**LOC100801918 (Alcohol dehydrogenase 1) in Glycine max**

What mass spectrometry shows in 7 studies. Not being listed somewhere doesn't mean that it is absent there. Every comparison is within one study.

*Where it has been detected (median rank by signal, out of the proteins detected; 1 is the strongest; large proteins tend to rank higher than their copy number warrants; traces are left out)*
  root: rank 49 of 5500 (1 study)
  alternative protein food: rank 46 of 4300 (1 study)
  radicle: rank 42 of 3100 (1 study)
  seed: rank 56 of 1800 (2 studies, 45 to 66)
  miso (microbial community with Glycine max): rank 57 of 1200 (1 study)
  tofu: rank 75 of 1300 (1 study)
  tempeh (microbial community with Glycine max): rank 160 of 1100 (1 study)
  leaf: rank 1900 of 7200 (1 study)

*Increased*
  flooding (2 days) vs non-flooded, in wild type — roots including hypocotyl of 4-day-old soybean seedlings, cultivar Enrei — 2.5-fold (n=3)
  flooding (2 days) vs non-flooded, in mutant line — roots including hypocotyl of 4-day-old soybean seedlings, flooding-tolerant mutant line — 2.6-fold (n=3)